**Protein abundance in the heart of sham-operated young male domestic cats [1-266 of 533]**

Young male domestic short hair cats underwent a sham operation as controls for a model in which a band placed around the aorta produces slowly increasing pressure overload and a heart with features of heart failure with preserved ejection fraction. Heart tissue was lysed, digested with trypsin and passed over an antibody that captures acetyl-lysine peptides. Proteins were quantified from the peptides that did not bind, which stand for the total heart proteome.

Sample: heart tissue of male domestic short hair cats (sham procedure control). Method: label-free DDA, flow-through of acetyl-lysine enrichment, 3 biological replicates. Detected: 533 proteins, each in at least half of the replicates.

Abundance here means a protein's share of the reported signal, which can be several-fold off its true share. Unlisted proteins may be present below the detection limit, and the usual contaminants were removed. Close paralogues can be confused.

Myosin heavy chain 7 (MYH7): 260000 ppm; Actin, alpha, cardiac muscle 1 (ACTC1): 65000 ppm; Titin (TTN): 46000 ppm; Uncharacterized protein (MYL3): 43000 ppm; Albumin (ALB): 23000 ppm; ATP synthase subunit alpha (ATP5F1A): 22000 ppm; Tropomyosin 1 (TPM1): 19000 ppm; Actinin alpha 2 (ACTN2): 16000 ppm; Myosin light chain 2 (MYL2): 15000 ppm.
Solute carrier family 25 member 4 (SLC25A4): 14000 ppm; Desmin (DES): 13000 ppm; Isocitrate dehydrogenase (IDH2): 13000 ppm; Malate dehydrogenase, mitochondrial (MDH2): 13000 ppm; Myosin binding protein C, cardiac (MYBPC3): 12000 ppm; ATP synthase subunit beta (ATP5B): 11000 ppm; Sarcoplasmic/endoplasmic reticulum calcium ATPase 2 (ATP2A2): 10000 ppm; Troponin I, cardiac muscle (TNNI3): 7700 ppm; L-lactate dehydrogenase (LDHB): 7400 ppm.
Aconitate hydratase, mitochondrial (ACO2): 7300 ppm; Hydroxyacyl-CoA dehydrogenase trifunctional multienzyme complex subunit alpha (HADHA): 6900 ppm; Troponin C1, slow skeletal and cardiac type (TNNC1): 6900 ppm; Nicotinamide nucleotide transhydrogenase (NNT): 6100 ppm; Globin A1 (LOC101091307): 5500 ppm; Myomesin 2 (MYOM2): 5400 ppm; Uncharacterized protein (TPM3): 5300 ppm; Hydroxyacyl-CoA dehydrogenase (HADH): 5300 ppm; Acyl-CoA dehydrogenase very long chain (ACADVL): 5100 ppm.
Acyl-CoA dehydrogenase medium chain (ACADM): 4800 ppm; Fatty acid binding protein 3 (FABP3): 4800 ppm; Phosphoglycerate kinase (PGK1): 4600 ppm; Malate dehydrogenase, cytoplasmic (MDH1): 4600 ppm; Triosephosphate isomerase (TPI1): 4500 ppm; Glyceraldehyde-3-phosphate dehydrogenase (GAPDH): 4500 ppm; Uncharacterized protein (LOC101101684): 4500 ppm; Hydroxyacyl-CoA dehydrogenase trifunctional multienzyme complex subunit beta (HADHB): 4300 ppm; Pyruvate kinase PKM (PKM): 4200 ppm.
Heat shock protein family D (Hsp60) member 1 (HSPD1): 4100 ppm; Citrate synthase (CS): 4000 ppm; Creatine kinase, mitochondrial 2 (CKMT2): 3600 ppm; Electron transfer flavoprotein subunit beta (ETFB): 3500 ppm; ATP synthase peripheral stalk-membrane subunit b (ATP5PB): 3500 ppm; Aspartate aminotransferase (GOT2): 3400 ppm; Uncharacterized protein (TNNT2): 3400 ppm; Glutathione S-transferase kappa (GSTK1): 3400 ppm; Enolase 3 (ENO3): 3200 ppm.
Ubiquinol-cytochrome c reductase core protein 1 (UQCRC1): 3100 ppm; Acetyl-CoA acetyltransferase 1 (ACAT1): 3100 ppm; ATP synthase subunit gamma (ATP5F1C): 3000 ppm; NADH:ubiquinone oxidoreductase core subunit S1 (NDUFS1): 3000 ppm; Hemoglobin subunit alpha (HBA): 2900 ppm; Electron transfer flavoprotein subunit alpha (ETFA): 2900 ppm; Dihydrolipoyl dehydrogenase (DLD): 2800 ppm; ATP synthase subunit d, mitochondrial (ATP5PD): 2800 ppm; Succinate--CoA ligase (SUCLA2): 2800 ppm.
Myomesin 1 (MYOM1): 2600 ppm; Plectin (PLEC): 2500 ppm; Spectrin alpha, non-erythrocytic 1 (SPTAN1): 2500 ppm; Heat shock protein family A (Hsp70) member 8 (HSPA8): 2400 ppm; Uncharacterized protein (PEBP1): 2400 ppm; Peroxiredoxin 6 (PRDX6): 2300 ppm; Myozenin 2 (MYOZ2): 2300 ppm; ATP synthase F1 subunit delta (ATP5F1D): 2300 ppm; Voltage dependent anion channel 2 (VDAC2): 2200 ppm.
Uncharacterized protein (LOC111559111): 2100 ppm; Succinate dehydrogenase [ubiquinone] flavoprotein subunit, mitochondrial (SDHA): 2100 ppm; Uncharacterized protein (VIM): 2100 ppm; Four and a half LIM domains 2 (FHL2): 2100 ppm; Heat shock protein 27 kDa beta-1 (HSPB1): 2100 ppm; Pyruvate dehydrogenase E1 component subunit alpha (PDHA1): 2000 ppm; Aspartate aminotransferase (GOT1): 2000 ppm; LIM domain binding 3 (LDB3): 2000 ppm; Lamin A/C (LMNA): 2000 ppm.
Nebulette (NEBL): 2000 ppm; Vinculin (VCL): 1900 ppm; Enoyl-CoA hydratase, short chain 1 (ECHS1): 1900 ppm; Enolase 1 (ENO1): 1900 ppm; Laminin subunit alpha 2 (LAMA2): 1800 ppm; Tyrosine 3-monooxygenase/tryptophan 5-monooxygenase activation protein epsilon (YWHAE): 1800 ppm; Actin beta (ACTB): 1800 ppm; Peroxiredoxin 3 (PRDX3): 1800 ppm; Uncharacterized protein (HSP90AA1): 1800 ppm.
Solute carrier family 25 member 3 (SLC25A3): 1800 ppm; Isovaleryl-CoA dehydrogenase (IVD): 1700 ppm; Myosin heavy chain 6 (MYH6): 1700 ppm; Elongation factor 1-alpha (EEF1A2): 1700 ppm; MICOS complex subunit MIC60 (IMMT): 1700 ppm; Enoyl-CoA hydratase 1 (ECH1): 1700 ppm; Heat shock protein family A (Hsp70) member 9 (HSPA9): 1700 ppm; Apolipoprotein A1 (APOA1): 1700 ppm; Oxoglutarate dehydrogenase (OGDH): 1600 ppm.
Aldehyde dehydrogenase 6 family member A1 (ALDH6A1): 1600 ppm; Cytochrome b-c1 complex subunit Rieske, mitochondrial (LOC101094311): 1600 ppm; ATP-dependent 6-phosphofructokinase (PFKM): 1600 ppm; Fumarate hydratase (FH): 1600 ppm; Alpha-1,4 glucan phosphorylase (PYGM): 1600 ppm; Transferrin (TF): 1500 ppm; Histone H2B (LOC101088485): 1500 ppm; Hydroxysteroid dehydrogenase like 2 (HSDL2): 1500 ppm; Uncharacterized protein (VDAC1): 1500 ppm.
Heat shock protein family E (Hsp10) member 1 (HSPE1): 1500 ppm; Cysteine and glycine rich protein 3 (CSRP3): 1400 ppm; Uncharacterized protein (ATP5PO): 1400 ppm; Transglutaminase 2 (TGM2): 1400 ppm; Isocitrate dehydrogenase (IDH3A): 1400 ppm; Laminin subunit gamma 1 (LAMC1): 1400 ppm; Spectrin beta chain (SPTBN1): 1400 ppm; Desmoplakin (DSP): 1300 ppm; Glucose-6-phosphate isomerase (GPI): 1300 ppm.
Cytochrome b-c1 complex subunit 6 (LOC101095032): 1300 ppm; Collagen type VI alpha 3 chain (COL6A3): 1300 ppm; Fatty acid binding protein 5 (FABP5): 1300 ppm; Filamin C (FLNC): 1300 ppm; Acetyltransferase component of pyruvate dehydrogenase complex (DLAT): 1300 ppm; Dihydrolipoamide S-succinyltransferase (DLST): 1300 ppm; ADP/ATP translocase (LOC111558717): 1200 ppm; NADH dehydrogenase [ubiquinone] flavoprotein 1, mitochondrial (NDUFV1): 1200 ppm; Perilipin 4 (PLIN4): 1200 ppm.
2,4-dienoyl-CoA reductase 1 (DECR1): 1200 ppm; Actin, alpha 1, skeletal muscle (ACTA1): 1200 ppm; Elongation factor Tu (TUFM): 1200 ppm; Succinyl-CoA:3-ketoacid-coenzyme A transferase (OXCT1): 1200 ppm; Phosphoglucomutase 1 (PGM1): 1200 ppm; Sarcalumenin (SRL): 1100 ppm; Cytochrome c oxidase subunit 4I1 (COX4I1): 1100 ppm; Annexin (ANXA6): 1100 ppm; Uncharacterized protein (NDUFA4): 1100 ppm.
Uncharacterized protein (CAVIN1): 1100 ppm; Fibrillin 1 (FBN1): 1100 ppm; PDCD8 (PDCD8): 1100 ppm; Uncharacterized protein (PRDX5): 1100 ppm; Sodium/potassium-transporting ATPase subunit alpha (ATP1A3): 1100 ppm; Uncharacterized protein (GATD3A): 1000 ppm; Collagen type I alpha 1 chain (COL1A1): 1000 ppm; Annexin (ANXA2): 1000 ppm; Cytochrome b-c1 complex subunit 7 (LOC101090590): 1000 ppm.
ATP synthase-coupling factor 6, mitochondrial (ATP5PF): 1000 ppm; NADH dehydrogenase [ubiquinone] 1 alpha subcomplex subunit 10, mitochondrial (NDUFA10): 1000 ppm; Acyl-CoA synthetase long chain family member 1 (ACSL1): 990 ppm; Prohibitin (PHB): 960 ppm; Cytochrome c oxidase subunit 7A1 (COX7A1): 930 ppm; Pyruvate dehydrogenase E1 beta subunit (PDHB): 900 ppm; Uncharacterized protein (GSTP1): 880 ppm; Uncharacterized protein (ETFDH): 870 ppm; Carnitine O-acetyltransferase (CRAT): 870 ppm.
Cytochrome c domain-containing protein (LOC101100947): 860 ppm; Collagen type I alpha 2 chain (COL1A2): 860 ppm; NADH:ubiquinone oxidoreductase subunit A9 (NDUFA9): 860 ppm; Tubulin beta chain (TUBB4B): 850 ppm; Hexokinase 1 (HK1): 850 ppm; Phosphoglycerate mutase (PGAM2): 840 ppm; Tyrosine 3-monooxygenase/tryptophan 5-monooxygenase activation protein gamma (YWHAG): 820 ppm; NADH dehydrogenase [ubiquinone] iron-sulfur protein 6, mitochondrial (NDUFS6): 810 ppm; AHNAK nucleoprotein (AHNAK): 790 ppm.
Laminin subunit beta 2 (LAMB2): 760 ppm; Tubulin alpha chain (TUBA1B): 760 ppm; MICOS complex subunit (CHCHD3): 750 ppm; Uncharacterized protein (NDUFA5): 740 ppm; Citrate lyase beta like (CLYBL): 720 ppm; Heat shock protein 90 beta family member 1 (HSP90B1): 720 ppm; Superoxide dismutase (SOD1): 710 ppm; Coenzyme Q9 (COQ9): 700 ppm; Uncharacterized protein (NDUFS3): 700 ppm.
Uncharacterized protein (NDUFA7): 680 ppm; L-lactate dehydrogenase (LDHA): 670 ppm; Uncharacterized protein (LOC105260573): 660 ppm; Collagen type VI alpha 2 chain (COL6A2): 660 ppm; Succinate dehydrogenase [ubiquinone] iron-sulfur subunit, mitochondrial (SDHB): 660 ppm; Actin binding LIM protein 1 (ABLIM1): 640 ppm; Heat shock protein 90 alpha family class B member 1 (HSP90AB1): 640 ppm; Succinate--CoA ligase (SUCLG1): 640 ppm; Cytochrome c oxidase subunit 7A2 (COX7A2): 630 ppm.
3-hydroxyisobutyrate dehydrogenase (HIBADH): 610 ppm; Alpha-1,4 glucan phosphorylase (PYGB): 610 ppm; Myomesin 3 (MYOM3): 600 ppm; Laminin subunit beta 1 (LAMB1): 580 ppm; IgG lambda chain constant region (A0A291NH48): 580 ppm; Solute carrier family 25 member 11 (SLC25A11): 580 ppm; Calmodulin 2 (CALM2): 570 ppm; Crystallin alpha B (CRYAB): 560 ppm; Peptidyl-prolyl cis-trans isomerase A (PPIA): 550 ppm.
Carnitine palmitoyltransferase 2 (CPT2): 550 ppm; NADH:ubiquinone oxidoreductase subunit A13 (NDUFA13): 540 ppm; Parkinsonism associated deglycase (PARK7): 520 ppm; Acyl-CoA dehydrogenase short chain (ACADS): 520 ppm; Lumican (LUM): 490 ppm; NADH:ubiquinone oxidoreductase core subunit V2 (NDUFV2): 480 ppm; Adenylate kinase isoenzyme 1 (AK1): 460 ppm; Uncharacterized protein (YWHAZ): 450 ppm; Histone cluster 1 H1 family member c (HIST1H1C): 450 ppm.
Tropomyosin 2 (TPM2): 450 ppm; Sorbin and SH3 domain containing 2 (SORBS2): 450 ppm; Aldehyde dehydrogenase 4 family member A1 (ALDH4A1): 440 ppm; Isocitrate dehydrogenase (IDH3B): 440 ppm; H1 histone family member 0 (H1F0): 440 ppm; Nucleoside diphosphate kinase (NME2): 430 ppm; Uncharacterized protein (ATP5MG): 420 ppm; Heterogeneous nuclear ribonucleoprotein A2/B1 (HNRNPA2B1): 420 ppm; Creatine kinase B (CKB): 420 ppm.
3-hydroxy-3-methylglutaryl-CoA lyase (HMGCL): 410 ppm; Cytochrome c1 (CYC1): 410 ppm; NADH:ubiquinone oxidoreductase subunit B11 (NDUFB11): 410 ppm; Decorin (DCN): 410 ppm; NADH dehydrogenase [ubiquinone] 1 alpha subcomplex subunit 12 (NDUFA12): 400 ppm; Tropomodulin 1 (TMOD1): 400 ppm; Cytochrome c oxidase subunit 5B (COX5B): 400 ppm; Eukaryotic translation elongation factor 2 (EEF2): 400 ppm; Ubiquitin-ribosomal protein eL40 fusion protein (UBA52): 390 ppm.
Heat shock protein family A (Hsp70) member 5 (HSPA5): 380 ppm; Plakophilin 2 (PKP2): 370 ppm; Propionyl-CoA carboxylase subunit alpha (PCCA): 360 ppm; Uncharacterized protein (NDUFB10): 350 ppm; Caveolae associated protein 4 (CAVIN4): 350 ppm; Annexin (ANXA11): 350 ppm; Caveolae associated protein 2 (CAVIN2): 340 ppm; Sorbin and SH3 domain containing 1 (SORBS1): 330 ppm; Synaptopodin 2 like (SYNPO2L): 330 ppm.
Solute carrier family 25 member 12 (SLC25A12): 330 ppm; Glycerol-3-phosphate dehydrogenase (GPD1L): 330 ppm; Prohibitin 2 (PHB2): 320 ppm; Aldehyde dehydrogenase 9 family member A1 (ALDH9A1): 320 ppm; Acyl-CoA thioesterase 13 (ACOT13): 320 ppm; Nidogen 1 (NID1): 320 ppm; Talin 2 (TLN2): 310 ppm; Protein disulfide-isomerase (PDIA3): 310 ppm; Capping actin protein of muscle Z-line subunit beta (CAPZB): 310 ppm.
Cytochrome c oxidase subunit (LOC101100266): 300 ppm; Serpin family A member 1 (SERPINA1): 300 ppm; Calcium/calmodulin dependent protein kinase II delta (CAMK2D): 290 ppm; Uncharacterized protein (PGAM1): 290 ppm; Myosin heavy chain 11 (MYH11): 290 ppm; Aldehyde dehydrogenase 5 family member A1 (ALDH5A1): 280 ppm; Dihydrolipoamide acetyltransferase component of pyruvate dehydrogenase complex (PDHX): 270 ppm; PDZ and LIM domain 1 (PDLIM1): 270 ppm; Poly(rC) binding protein 1 (PCBP1): 270 ppm.
Junction plakoglobin (JUP): 270 ppm; Carnitine palmitoyltransferase 1B (CPT1B): 260 ppm; Protein phosphatase 2 scaffold subunit Aalpha (PPP2R1A): 260 ppm; NADH:ubiquinone oxidoreductase subunit B7 (NDUFB7): 260 ppm; Cadherin 13 (CDH13): 260 ppm; Heterogeneous nuclear ribonucleoprotein K (HNRNPK): 260 ppm; Annexin (ANXA5): 250 ppm; Enoyl-CoA delta isomerase 2 (ECI2): 250 ppm; Fibrinogen alpha chain (FGA): 240 ppm.
NADH:ubiquinone oxidoreductase subunit S5 (NDUFS5): 240 ppm; Clusterin (CLU): 240 ppm; Myosin heavy chain 9 (MYH9): 240 ppm; Propionyl-CoA carboxylase subunit beta (PCCB): 240 ppm; Uncharacterized protein (CTNNA1): 240 ppm; Acyl-CoA dehydrogenase short/branched chain (ACADSB): 240 ppm; EH domain containing 2 (EHD2): 230 ppm; Filamin A (FLNA): 230 ppm; Uncharacterized protein (LOC101099065): 230 ppm.
Protein kinase cAMP-dependent type II regulatory subunit alpha (PRKAR2A): 230 ppm; Moesin (MSN): 220 ppm; Microtubule-associated protein (MAP4): 220 ppm; Four and a half LIM domains 1 (FHL1): 220 ppm; ELKS/RAB6-interacting/CAST family member 1 (ERC1): 220 ppm; Heat shock protein family A (Hsp70) member 4 (HSPA4): 220 ppm; Leucine rich pentatricopeptide repeat containing (LRPPRC): 210 ppm; Macrophage migration inhibitory factor (MIF): 210 ppm; Valosin containing protein (VCP): 210 ppm.
Aldehyde dehydrogenase 2 family member (ALDH2): 210 ppm; Adenylate kinase 2 (AK2): 210 ppm; Hydroxysteroid 17-beta dehydrogenase 4 (HSD17B4): 200 ppm; Uncharacterized protein (A0A2I2U6Y2): 200 ppm; NADH:ubiquinone oxidoreductase core subunit S2 (NDUFS2): 200 ppm.

Sarcomere components lead the list: beta myosin heavy chain, cardiac actin, titin, ventricular myosin light chains, tropomyosin, alpha-actinin 2, cardiac myosin binding protein C and cardiac troponins. Mitochondrial energy metabolism is also prominent, with ATP synthase subunits, the ADP/ATP carrier, TCA cycle enzymes and fatty acid beta-oxidation enzymes, consistent with the heart's reliance on oxidative metabolism. Albumin and globin come from blood retained in the tissue.